# ZNF462, Zinc finger protein 462 in Homo sapiens [Q96JM2]

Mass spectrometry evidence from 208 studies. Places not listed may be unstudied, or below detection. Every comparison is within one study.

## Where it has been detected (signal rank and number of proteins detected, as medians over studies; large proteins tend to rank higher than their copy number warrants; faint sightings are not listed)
- D283 Med cells; rank 180 of 9600 (1 study)
- iPSC-derived neural cells; rank 340 of 8300 (1 study)
- iPSC-derived neuronal cells; rank 330 of 7600 (1 study)
- embryoid bodies; rank 680 of 7200 (1 study)
- EGI-1 cells; rank 670 of 5800 (1 study)
- stem cell-derived cerebral organoids; rank 930 of 5600 (1 study)
- embryonic stem cells; rank 1300 of 7100 (6 studies, 420 to 3600)
- 2102Ep cells; rank 910 of 3200 (1 study)
- induced pluripotent stem cells; rank 1600 of 7300 (17 studies, middle half 1200 to 2400)
- HEK293 Flp-In cells; rank 1800 of 8400 (1 study)
- MAST109 cells; rank 1800 of 8700 (1 study)
- H9 embryonic stem cells; rank 1400 of 4600 (1 study)
- induced neurons; rank 1800 of 7600 (3 studies, 500 to 3300)
- Mast97 cells; rank 2100 of 8700 (1 study)
- cortical plate; rank 1200 of 2600 (1 study)
- brain organoids (Homo sapiens with Oropouche virus); rank 1700 of 5200 (1 study)
- iPSC-derived cardiac cells; rank 2000 of 6800 (1 study)
- KM12L4a cells; rank 1800 of 5600 (1 study)
- ventricular zone; rank 1200 of 2600 (1 study)
- medulloblastoma tumor; rank 2200 of 8300 (1 study)
- neural progenitor cells; rank 2200 of 7300 (3 studies, 2000 to 2200)
- iPS cells; rank 1600 of 3800 (4 studies, 1500 to 4600)
- KCNR cells; rank 2400 of 8700 (1 study)
- LNCaP AI cells; rank 2100 of 6700 (1 study)
- pluripotent stem cell-derived neurons; rank 1700 of 4100 (1 study)
- double-positive cells; rank 2000 of 5800 (1 study)
- neuroblastoma cells; rank 1700 of 3800 (1 study)
- renal proximal tubular epithelial cells (Homo sapiens with BK polyomavirus); rank 2400 of 7500 (1 study)
- renal proximal tubular epithelial cells; rank 2400 of 7500 (1 study)
- neurons; rank 2100 of 5800 (1 study)
- neural stem cells; rank 2600 of 8400 (2 studies, 2300 to 2900)
- ERα-CALUX cells; rank 2000 of 4700 (1 study)
- lentoid bodies; rank 2800 of 8700 (1 study)
- urothelial cells; rank 2600 of 7500 (1 study)
- iPSC-derived astrocytes; rank 2300 of 6100 (2 studies, 1300 to 3400)
- telencephalic organoids; rank 2300 of 5900 (1 study)
- urothelial cells (Homo sapiens with BK polyomavirus); rank 2600 of 7500 (1 study)
- diffuse intrinsic pontine glioma cells; rank 1600 of 2600 (1 study)
- neural stem cell spheroids; rank 1600 of 2600 (1 study)
- trophectoderm-like cells; rank 2800 of 8600 (1 study)
- heart left ventricle; rank 1500 of 2500 (1 study)
- SK-N-BE(2) cells; rank 2300 of 5600 (1 study)
- NBL-S cells; rank 2100 of 3900 (1 study)
- NT2-D1 cells; rank 2300 of 4800 (1 study)
- cerebral organoids; rank 2800 of 6800 (5 studies, 1400 to 3700)
- SK-MEL-28 cells; rank 3500 of 11000 (1 study)
- frontal lobe; rank 1800 of 2900 (1 study)
- EBC-1 cells; rank 2900 of 7100 (1 study)
- pancreatic cancer cells; rank 2700 of 6300 (1 study)
- glioblastoma cells; rank 3200 of 8700 (2 studies, 2500 to 4000)
- SW1990 cells; rank 3000 of 7000 (1 study)
- pluripotent stem cells; rank 2700 of 5600 (1 study)
- brainstem organoids; rank 2000 of 3000 (1 study)
- COR-L24 cells; rank 3400 of 8500 (1 study)
- HCT116 cells; rank 3700 of 9900 (2 studies, 3000 to 4300)
- TIG-3 cells; rank 3100 of 6700 (1 study)
- SH-SY5Y cells; rank 3400 of 8000 (10 studies, middle half 2100 to 3800)
- medulloblastoma; rank 3300 of 7700 (2 studies, 2200 to 4500)
- 1321N1 cells; rank 4000 of 11000 (1 study)
- MDA-MB-231 cells; rank 3700 of 9300 (5 studies, 2800 to 5300)
- HK-2 cells (Homo sapiens with Severe acute respiratory syndrome coronavirus 2); rank 2500 of 4300 (1 study)
- foreskin fibroblasts; rank 3300 of 7200 (1 study)
- MEL202 R625G-DEG cells; rank 3400 of 7900 (1 study)
- hCMEC/D3 cells; rank 2200 of 3200 (1 study)
- WM239A cells; rank 3300 of 7200 (1 study)
- KYSE-270 cells; rank 3600 of 8300 (1 study)
- hESC-derived organoids; rank 3300 of 7200 (1 study)
- HMC3 cells; rank 3500 of 8100 (2 studies, 2900 to 4200)
- HAP1 cells; rank 3400 of 7200 (8 studies, middle half 1900 to 4500)
- Merkel cell carcinoma xenograft tumor (Homo sapiens with Mus musculus); rank 4200 of 11000 (1 study)
- N/TERT-1 keratinocytes; rank 3400 of 6900 (1 study)
- iPSC-derived dopaminergic neurons; rank 3900 of 8800 (1 study)
- cortical organoids; rank 3200 of 6100 (1 study)
- iPSC-derived midbrain progenitor cells; rank 3400 of 6700 (1 study)
- SCaBER cells; rank 3100 of 5400 (1 study)
- RKO cells; rank 3600 of 7100 (4 studies, 2700 to 4800)
- PEO1 cells; rank 3400 of 6300 (1 study)
- Flp-In 293 cells; rank 3800 of 7700 (1 study)
- OVCAR-8 cells; rank 3300 of 6000 (1 study)
- OV231 cells; rank 3700 of 7200 (1 study)
- skin tumor; rank 3500 of 6500 (1 study)
- cultured breast cell line; rank 3700 of 6900 (1 study)
- Jurkat cells; rank 3800 of 7100 (2 studies, 2400 to 5100)
- iPSC-derived cardiomyocyte differentiation culture; rank 2900 of 4400 (1 study)
- OVCAR-3 cells; rank 4200 of 8700 (2 studies, 2000 to 6300)
- VCaP cells; rank 3800 of 7100 (1 study)
- Huh7 cells; rank 4700 of 11000 (1 study)
- BE(2)-C cells; rank 3300 of 5400 (2 studies, 2400 to 4200)
- iPSC-derived neurons; rank 3700 of 6900 (5 studies, 2600 to 5600)
- ARPE-19 cells; rank 4100 of 8300 (1 study)
- iPSC-derived macrophages; rank 4300 of 9100 (1 study)
- AsPC-1 cells; rank 3700 of 6700 (1 study)
- SK-N-BE(2) cells (Homo sapiens with Human alphaherpesvirus 3); rank 3500 of 5600 (1 study)
- NB1 cells; rank 4300 of 8300 (2 studies, 3000 to 5700)
- iPSC-derived astrocytes (Homo sapiens with JC polyomavirus); rank 4100 of 7600 (1 study)
- SU.86.86 cells; rank 4300 of 7900 (1 study)
- iPSC-derived myoblasts; rank 3600 of 5700 (1 study)
- Flp-In T-REx 293 cells; rank 4400 of 8300 (1 study)
- mesenchymal stem cells; rank 4000 of 6800 (1 study)
- MD55A3 cells; rank 4300 of 7700 (1 study)
- HEK293 cells; rank 4400 of 7900 (6 studies, 3600 to 5700)
- U2OS cells; rank 4800 of 9000 (2 studies, 2900 to 6700)
- QBI-293 cells; rank 4200 of 7000 (1 study)
- TEX cells; rank 4200 of 6800 (1 study)
- T24 cells; rank 3900 of 5700 (1 study)
- A-498 cells; rank 4500 of 7400 (1 study)
- KBM-7 cells; rank 4600 of 7500 (1 study)
- PSN1 cells; rank 5000 of 8900 (1 study)
- MelJuSo cells; rank 4300 of 6700 (1 study)
- kidney tubular epithelial cells; rank 5200 of 9200 (1 study)
- choroid plexus organoids; rank 4300 of 6300 (1 study)
- LM2 cells; rank 4600 of 7400 (1 study)
- SUM159PT cells; rank 4600 of 7200 (1 study)
- LS180 cells; rank 5700 of 11000 (1 study)
- A549 cells (Homo sapiens with Influenza A virus); rank 5100 of 8800 (2 studies, 4000 to 6300)
- iPSC-derived retinal pigment epithelium; rank 4800 of 7600 (1 study)
- RD cells; rank 4900 of 7700 (2 studies, 3400 to 6400)
- K029A cells; rank 4600 of 6600 (1 study)
- SK-MEL-147 cells; rank 5100 of 8000 (1 study)
- BT-549 cells; rank 5000 of 7500 (1 study)
- HT-1080 cells; rank 5500 of 8900 (1 study)
- ovarian tumor; rank 5600 of 8900 (1 study)
- HaCaT cells; rank 5600 of 8400 (1 study)
- IMR-90 cells; rank 5700 of 8500 (1 study)
- NCI-H660 cells; rank 6500 of 9500 (1 study)

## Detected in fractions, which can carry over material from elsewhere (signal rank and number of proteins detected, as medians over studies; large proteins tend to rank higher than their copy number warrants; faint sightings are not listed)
- RPE1 cells, chromatin; rank 670 of 4600 (1 study)
- MDA-MB-231 cells, mitochondria; rank 460 of 2100 (1 study)
- T47D cells, mitochondria; rank 550 of 2100 (1 study)
- angular gyrus, sarkosyl-insoluble fraction; rank 820 of 4000 (1 study)

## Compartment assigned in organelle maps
- nucleus; NCI-H1975 cells, NCI-H2009 cells, NCI-H727 cells, iNeurons

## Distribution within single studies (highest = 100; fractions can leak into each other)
- esophagus cancer cell lines 100, autonomic ganglia cancer cell lines 100, upper aerodigestive tract cancer cell lines 91, thyroid cancer cells 90, down to haematopoietic and lymphoid cancer cell lines 25
- HCC1569 cells 100, HCC1187 cells 86, BT-549 cells 64, HCC1937 cells 60, down to SK-BR-3 cells 29
- HCC2157 cells 100, HCC1599 cells 92, MDA-MB-231 cells 62, SUM185PE cells 61, down to MDA-MB-468 cells 40
- induced pluripotent stem cells 100, embryoid bodies 89, foreskin fibroblasts 21
- induced pluripotent stem cells 100, RKO cells 30, HT-29 cells 24
- embryonic stem cells 100, embryoid bodies 72, foreskin fibroblasts 57
- SUP-B15 cells 100, NALM-16 cells 80, CCRF-CEM cells 73, MOLT-16 cells 68, down to KARPAS-45 cells 6
- COR-L24 cells 100, KYSE-270 cells 81, SU.86.86 cells 51, TT cells 12
- 2102Ep cells 100, embryonic stem cells 45
- induced pluripotent stem cells 100, iPSC-derived endothelial cells 5
- SW1990 cells 100, AsPC-1 cells 63, Panc 10.05 cells 7, MIA PaCa-2 cells 5
- fractions of neural stem cells: nucleus 100, whole 29, cytosol 10

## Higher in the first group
- human K029A melanoma cells | chronic BRAF-inhibitor resistant vs parental, both DMSO-treated | 1.3x (n=3)
- pancreatic cells differentiated in vitro from human embryonic stem cell line HUES8 | day 59 duct-like organoids vs day 13 pancreatic progenitors | 1.4x (n=3)
- human PaTu-8902 pancreatic cancer cells | 500 nM brequinar (7 days) vs DMSO | 1.9x (n=3)
- human PaTu-8902 pancreatic cancer cells | 5 uM brequinar (7 days) vs DMSO | 1.6x (n=3)
- human pluripotent stem cells differentiating into cerebral organoids | 8 days vs 0 min of differentiation | 1.3x (n=4)

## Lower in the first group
- human A375 melanoma cells | gemcitabine (20 nM, 24 h) vs untreated | 2x (n=3)
- human A375 melanoma cells | riboflavin-deficient vs 1 µM riboflavin medium, 144 h | 1.6x (n=5)
- human cerebral organoids derived from stem cells | day 43 vs day 0 of differentiation | 1.4x (n=4)
- human cerebral organoids derived from stem cells | day 70 vs day 0 of differentiation | 1.8x (n=4)
- human cerebral organoids derived from stem cells | day 120 vs day 0 of differentiation | 2x (n=4)
- 10-week cortical organoids differentiated from human induced pluripotent stem cells vs human induced pluripotent stem cells (UCLiOO017-A-1 line) | cortical organoids (IDMA medium) vs undifferentiated iPSCs | 9.5x (n=3)
- 10-week cortical organoids differentiated from human induced pluripotent stem cells vs human induced pluripotent stem cells (UCLiOO017-A-1 line) | cortical organoids (BrainPhys medium) vs undifferentiated iPSCs | 35x (n=3)
- cultured human cells | covalent PIN1 inhibitor CL41 vs DMSO | 1.6x (n=2)
- cultured human cells | covalent PIN1 inhibitor CL71 vs DMSO | 1.3x (n=2)
- cultured human cells | FBL knockdown vs scrambled control, 96 h | 1.3x (n=3)
- embryoid bodies differentiated from human HS980 embryonic stem cells vs human HS980 embryonic stem cells | embryoid body differentiation vs undifferentiated stem cells | 1.4x (n=3)
- patient-derived GNS166 glioma stem cells cultured as adherent neural stem cell cultures | 5 µM FRB44 vs untreated | 2.1x (n=4)
- human HCT116 cells with auxin-inducible degron-tagged UPF1 | auxin-induced UPF1 depletion (24 h) vs DMSO | 1.7x (n=4)
- human HEK293T cells | chronic heat stress 39 °C for 4 days vs 37 °C, Hsp90α knockout | 1.7x (n=3)
- human HEK293T cells | MG132 vs DMSO in cysteine-free medium | 1.8x (n=4)
- human HT29 colorectal cancer cells | PHD2 and GSTP1 double knockout vs control | 2.1x (n=3)
- proliferative early-passage human IMR90 lung fibroblasts | Inflachromene (5 days) vs untreated | 2x (n=3)
- proliferative early-passage human IMR90 lung fibroblasts | serum starvation (0.01% FBS, 1 day) vs complete medium | 1.6x (n=3)
- proliferative early-passage human IMR90 lung fibroblasts | hydrogen peroxide (2 h, lysed 24 h later) vs untreated | 2x (n=3)
- human hiPSC-derived Ngn2-induced neurons vs human hiPSCs | Ngn2-induced neurons (18 days) vs hiPSCs | 1.6x (n=2)
- H9 human embryonic stem cells differentiating into induced neurons by NGN2 induction | day 1 vs day 0 of neuronal differentiation | 1.7x (n=2)
- H9 human embryonic stem cells differentiating into induced neurons by NGN2 induction | day 2 vs day 0 of neuronal differentiation | 2.6x (n=2)
- H9 human embryonic stem cells differentiating into induced neurons by NGN2 induction | day 4 vs day 0 of neuronal differentiation | 3x (n=2)
- H9 human embryonic stem cells differentiating into induced neurons by NGN2 induction | day 6 vs day 0 of neuronal differentiation | 2.7x (n=2); this study has 3 more such comparisons
- human iPSC-derived cells carrying doxycycline-inducible NGN2, cultured feeder-free | day 7 of neuronal induction vs undifferentiated iPSCs | 1.8x (n=3)
- human iPSC-derived cardiomyocytes | day 60 vs day 5 of maturation, cTnC D65A mutant | 2.1x (n=3)
- human iPSC-derived endothelial cells vs human induced pluripotent stem cells | iPSC-derived endothelial cells (day 21) vs undifferentiated iPSCs | 21x (n=3)
- human induced pluripotent stem cells differentiated into keratinocytes in culture | day 17 of differentiation vs day 0 | 2.8x (n=5)
- human KOLF2.1J iPSCs differentiated into neurons in culture | day 10 of neuronal differentiation vs undifferentiated iPSCs | 2.5x (n=5)
- human KOLF2.1J iPSCs differentiated into neurons in culture | day 14 of neuronal differentiation vs undifferentiated iPSCs | 2.7x (n=5)
- human KOLF2.1J iPSCs differentiated into neurons in culture | day 21 of neuronal differentiation vs undifferentiated iPSCs | 2.6x (n=5)
- human KOLF2.1J iPSCs differentiated into neurons in culture | day 28 of neuronal differentiation vs undifferentiated iPSCs | 3.7x (n=5)
- human Ff-I01 iPSCs differentiated into hepatocyte-like cells in 2D culture | day 4 of differentiation vs day 0 iPSCs | 2.6x (n=2)
- human Ff-I01 iPSCs differentiated into hepatocyte-like cells in 2D culture | day 7 of differentiation vs day 0 iPSCs | 1.4x (n=3)
- human Ff-I01 iPSCs differentiated into hepatocyte-like cells in 2D culture | day 9 of differentiation vs day 0 iPSCs | 1.5x (n=3)
- human Ff-I01 iPSCs differentiated into hepatocyte-like cells in 2D culture | day 11 of differentiation vs day 0 iPSCs | 1.3x (n=3); this study has 3 more such comparisons
- human Jurkat T cells | activation for 6 h vs unstimulated | 2.1x (n=3)
- human Jurkat T cells | activation for 18 h vs unstimulated | 1.8x (n=3)
- human MDA-MB-231 breast cancer cells | palbociclib (7 days) vs DMSO, in serum-containing medium | 1.6x (n=2)
- human MDA-MB-231 breast cancer cells | palbociclib (7 days) vs DMSO, serum-free medium for the last 24 h | 1.4x (n=3)
- Mel-167 circulating melanoma tumor cell line with doxycycline-inducible CTTN shRNA | doxycycline-induced CTTN knockdown vs uninduced | 1.8x (n=3)
- human PANC-1 pancreatic cancer cells | RMC-7977 (168 h) vs DMSO | 2.6x (n=3)
- human ReNcell neural stem cells differentiated into neurons | day 8 vs day 0 of neuronal induction, 2D culture | 1.3x (n=2)
- human ReNcell neural stem cells differentiated into neurons | day 18 vs day 0 of neuronal induction, 2D culture | 1.6x (n=2)
- human ReNcell neural stem cells differentiated into neurons | day 18 vs day 0 of neuronal induction, 3D culture | 1.4x (n=2)
- DNA-cross-linked proteins purified (PxP) from human RPE1 cells | 6 h recovery vs no recovery after 1.75 mM formaldehyde, wild type | 4x (n=3)
- DNA-cross-linked proteins purified (PxP) from human RPE1 cells | 6 h recovery vs no recovery after 1.75 mM formaldehyde, CSB knockout | 4.4x (n=3)
- human SEM B-cell acute lymphoblastic leukemia cells carrying an auxin-inducible degron on CTCF | CTCF degradation by IAA (48 h) vs untreated | 1.6x (n=3)
- human SK-N-BE2 neuroblastoma cells | VZV infection (48 h) vs uninfected | 2.4x (n=12)
- human naive pluripotent stem cells differentiated in 2D culture toward trophectoderm | 2% DMSO vs N2B27 medium without DMSO | 1.6x
- human U251 glioblastoma cells under continuous temozolomide treatment | temozolomide for 6 days vs untreated | 1.7x (n=5)
- human U251 glioblastoma cells under continuous temozolomide treatment | temozolomide for 10 days vs untreated | 1.7x (n=5)
- human U251 glioblastoma cells under continuous temozolomide treatment | temozolomide for 21 days vs untreated | 1.7x (n=5)
- human U2OS cells | EL133 vs DMSO | 1.8x (n=4)
- human U2OS cells | EL133 vs Bardoxolone | 1.7x (n=4)
- human WERI-RB1 retinoblastoma cells | etoposide-resistant WERI-ETOR vs parental WERI-RB1 | 2x (n=5)

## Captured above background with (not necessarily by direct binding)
- engineered vascular tissues (fibrin-based 3D hydrogels) from primary human aortic smooth muscle cells, deglycosylated | guanidine-extracted ECM-enriched fraction vs tissue lysis buffer soluble fraction | quantified only in GuHCl ECM (n=7)
- streptavidin BioID pull-downs from human HEK293 T-REx Flp-In cells | BirA*-ALKBH5 pull-down vs BirA* alone | quantified only in ALKBH5 bait (n=3)
- APEX proximity-labelling streptavidin pull-downs from human HEK293 cells expressing mu-opioid receptor | EYA4-APEX vs cytosolic APEX | 7x (n=3)
- anti-FLAG pull-downs from human HEK293 cells stably expressing FLAG-HA-EPOP vs anti-FLAG pull-downs from human HEK293 cells stably expressing FLAG-HA-GFP | EPOP wild-type pull-down vs GFP alone | 6.8x (n=4)
- anti-FLAG pull-downs from human HEK293 cells stably expressing FLAG-HA-EPOP vs anti-FLAG pull-downs from human HEK293 cells stably expressing FLAG-HA-GFP | EPOP L40A pull-down vs GFP alone | 25x (n=4)
- immunoprecipitates from human induced pluripotent stem cells | anti-G9a pull-down vs control IgG pull-down | quantified only in G9a IP (n=3, technical repeats)
- anti-GATA4 pull-downs from nuclear extracts of human iPSC-derived cardiac progenitors | anti-GATA4 pull-down from wild-type vs GATA4-knockout cells | 8.4x (n=3)
- streptavidin pull-downs of BioID fusions from human LNCaP cells | FOXA1-BioID vs GFP-BioID | 2.1x (n=3)
- anti-IgG, anti-CXXC1 and anti-SETD1 immunoprecipitations from human multiple myeloma cells | CXXC1 pull-down vs IgG control | quantified only in CXXC1 IP (n=4)
- human NCI-H69 small cell lung cancer cells | EZH2 ProtA-TurboID vs IgG control, after DMSO | 2.6x (n=3)
- streptavidin pull-downs of biotinylated proteins from human RKO cells expressing TurboID-TRIM52 vs streptavidin pull-downs of biotinylated proteins from human RKO cells expressing TurboID-EGFP | TurboID-TRIM52 pull-down vs TurboID-EGFP pull-down, both untreated | 100x (n=3)
- streptavidin pull-downs of biotinylated proteins from human RKO cells expressing TurboID-TRIM52 vs streptavidin pull-downs of biotinylated proteins from human RKO cells expressing TurboID-EGFP | TurboID-TRIM52 pull-down vs TurboID-EGFP pull-down, both with epoxomicin | 28x (n=3)
- anti-GFP pull-downs from human U2OS (FRT) XPC-knockout cells expressing GFP-tagged proteins | XPC-GFP pull-down vs GFP-NLS pull-down, both UV-C irradiated | quantified only in XPC, UV (n=4)
- immunoprecipitates from human U2OS cells | anti-SUMO2/3 IP vs control IgG IP, in SENP3 knockout cells | quantified only in KO SUMO2/3 IP (n=3)
- streptavidin pull-downs from human U2OS Flp-In T-REx cells expressing TurboID fusions, induced with tetracycline for 24 h | TurboID-Δ133p53α pull-down vs TurboID alone | 3.3x (n=3)
- streptavidin pull-downs from human U2OS Flp-In T-REx cells expressing TurboID fusions, induced with tetracycline for 24 h | TurboID-Δ133p53β pull-down vs TurboID alone | 3.7x (n=3)
- RIME chromatin pull-downs from human VCaP cells | SUMO2/3 pull-down vs IgG control pull-down, vehicle-treated | quantified only in SUMO DMSO vehicle (n=3)

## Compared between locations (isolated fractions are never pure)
- Homo sapiens | embryonal carcinoma cells vs foreskin fibroblasts | quantified only in EC cells (n=3)
- Homo sapiens | embryonic stem cells vs foreskin fibroblasts | quantified only in hESCs (n=3)
- Homo sapiens | fibroblasts vs iPSCs | 4.5x lower (n=3)
- Homo sapiens | foreskin fibroblasts vs H9 embryonic stem cells | 1.6x lower (n=3)
- Homo sapiens | foreskin fibroblasts vs HS980 embryonic stem cells | 1.8x lower (n=3)
- Homo sapiens | HT-29 cells vs iPSCs | 4.2x lower (n=3)
- Homo sapiens | HUVECs vs iPSCs | quantified only in iPSC (n=3)
- human neural stem cells | nucleus vs whole cell input | 3.3x higher (n=4)
- human neural stem cells | nucleus vs cytosol | 9.7x higher (n=4)
- Homo sapiens | hSYN1::dTomato+ neurons vs SOX2::EGFP+ progenitors at day 120 | 1.3x higher (n=3)
- Homo sapiens | RKO cells vs iPSCs | 3.3x lower (n=3)

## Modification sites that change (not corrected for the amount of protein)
- K2062 acetylation (Q96JM2): human HAP1 cells | MS-275 (3 µM, 24 h) vs untreated | 1.5x lower (n=3)
- S1090 phosphorylation (Q96JM2): human BT-474 cells | 10% serum (10 min) vs untreated | 1.6x higher (n=4)
- S1090 phosphorylation (Q96JM2): human cardiac myocytes (HCM) in culture | 10% serum (10 min) vs untreated | 1.5x higher (n=4)
- S1090 phosphorylation (Q96JM2): human DLD-1 cells | 10% serum (10 min) vs untreated | 1.6x higher (n=4)
- S1090 phosphorylation (Q96JM2): human HaCaT cells | 10% serum (10 min) vs untreated | 1.6x higher (n=4)
- S1090 phosphorylation (Q96JM2): human ML-1 cells | 10% serum (10 min) vs untreated | 1.9x higher (n=4)
- S1090 phosphorylation (Q96JM2): human RPE-1 retinal pigment epithelial cells | DYRK1A(WT)-SFB overexpression vs parental | 1.4x lower (n=4)
- S1090 phosphorylation (Q96JM2): human RPE-1 retinal pigment epithelial cells | kinase-dead DYRK1A(K188R)-SFB vs wild-type DYRK1A-SFB overexpression | 1.4x higher (n=4)
- S1090 phosphorylation (Q96JM2): human pluripotent stem cells differentiating into cerebral organoids | 4 days vs 0 min of differentiation | 1.4x higher (n=4)
- S1090 phosphorylation (Q96JM2): human pluripotent stem cells differentiating into cerebral organoids | 8 days vs 0 min of differentiation | 1.4x higher (n=4)
- S1166 phosphorylation (Q96JM2): human 5637 bladder cancer cells | hypoxia and glucose deprivation vs normoxia and glucose-replete | 1.7x lower (n=3)
- S1166 phosphorylation (Q96JM2): human pluripotent stem cells differentiating into cerebral organoids | 4 days vs 0 min of differentiation | 1.3x higher (n=4)
- S1166 phosphorylation (Q96JM2): human pluripotent stem cells differentiating into cerebral organoids | 8 days vs 0 min of differentiation | 1.3x higher (n=4)
- S1356 phosphorylation (Q96JM2): human pluripotent stem cells differentiating into cerebral organoids | 4 days vs 0 min of differentiation | 1.5x higher (n=4)
- S1356 phosphorylation (Q96JM2): human pluripotent stem cells differentiating into cerebral organoids | 8 days vs 0 min of differentiation | 1.7x higher (n=4)
- S1747 phosphorylation (Q96JM2): human cardiac myocytes (HCM) in culture | 10% serum (10 min) vs untreated | 3.9x lower (n=4)
- S1747 phosphorylation (Q96JM2): human ML-1 cells | 10% serum (10 min) vs untreated | 1.7x lower (n=4)
- S1747 phosphorylation (Q96JM2): human RPE-1 retinal pigment epithelial cells | DYRK1A(WT)-SFB overexpression vs parental | 1.6x lower (n=4)
- S1747 phosphorylation (Q96JM2): human RPE-1 retinal pigment epithelial cells | kinase-dead DYRK1A(K188R)-SFB vs wild-type DYRK1A-SFB overexpression | 1.9x higher (n=4)
- S2169 phosphorylation (Q96JM2): human ML-1 cells | 10% serum (10 min) vs untreated | 3.1x higher (n=4)
- S2172 phosphorylation (Q96JM2): human OVCAR5 ovarian cancer cells | cisplatin for 24 h vs untreated, V5-CT45 cells | 1.8x lower (n=4)
- S2172 phosphorylation (Q96JM2): human pluripotent stem cells differentiating into cerebral organoids | 4 days vs 0 min of differentiation | 1.6x higher (n=4)
- S2172 phosphorylation (Q96JM2): human pluripotent stem cells differentiating into cerebral organoids | 8 days vs 0 min of differentiation | 1.7x higher (n=4)
- S2172 phosphorylation (Q96JM2): human U251 glioblastoma cells | 10 µM L41 (72 h) vs untreated | 1.8x lower (n=4)
- S350 phosphorylation (Q96JM2): human DLD-1 cells | 10% serum (10 min) vs untreated | 1.6x higher (n=4)
- S350 phosphorylation (Q96JM2): human NCI-H358 lung cancer cells | MRTX1257 (24 h) vs DMSO | 1.3x lower (n=4)
- S350 phosphorylation (Q96JM2): human MCF7 breast cancer cells | tamoxifen-resistant (TAMR) vs parental, both serum-starved and unstimulated | 8.5x lower (n=3)
- S688 phosphorylation (Q96JM2): human 5637 bladder cancer cells | hypoxia and glucose deprivation vs normoxia and glucose-replete | 1.6x lower (n=3)
- S688 phosphorylation (Q96JM2): human NCI-H358 lung cancer cells | MRTX1257 (24 h) vs DMSO | 2.5x lower (n=4)
- S688 phosphorylation (Q96JM2): human PANC-1 pancreatic carcinoma cells | vvDD-IL2 vaccinia virus infection vs mock | 1.3x lower (n=4)
- S688 phosphorylation (Q96JM2): human retinal pigment epithelial cells | okadaic acid vs untreated | 1.3x lower (n=3)
- S688 phosphorylation (Q96JM2): human RPE-1 retinal pigment epithelial cells | DYRK1A(WT)-SFB overexpression vs parental | 3.1x lower (n=4)
- S688 phosphorylation (Q96JM2): human RPE-1 retinal pigment epithelial cells | kinase-dead DYRK1A(K188R)-SFB vs wild-type DYRK1A-SFB overexpression | 2.8x higher (n=4)
- S688 phosphorylation (Q96JM2): human SW-480 colorectal adenocarcinoma cells | LB-100 (4 µM, 12 h) vs untreated | 1.6x lower (n=4)
- S688 phosphorylation (Q96JM2): human SW837 colorectal cancer cells | MRTX1257 (24 h) vs DMSO | 1.7x lower (n=4)
- S688 phosphorylation (Q96JM2): human SW837 colorectal cancer cells | MRTX1257 (72 h) vs DMSO | 1.6x lower (n=4)
- S688 phosphorylation (Q96JM2): human U251 glioblastoma cells | 10 µM ALGERNON (72 h) vs untreated | 1.7x higher (n=4)
- T2183 phosphorylation (Q96JM2): human pluripotent stem cells differentiating into cerebral organoids | 4 days vs 0 min of differentiation | 1.4x higher (n=4)
- T2183 phosphorylation (Q96JM2): human pluripotent stem cells differentiating into cerebral organoids | 8 days vs 0 min of differentiation | 1.8x higher (n=4)
- T297 phosphorylation (Q96JM2): human pluripotent stem cells differentiating into cerebral organoids | 8 days vs 0 min of differentiation | 1.6x higher (n=4)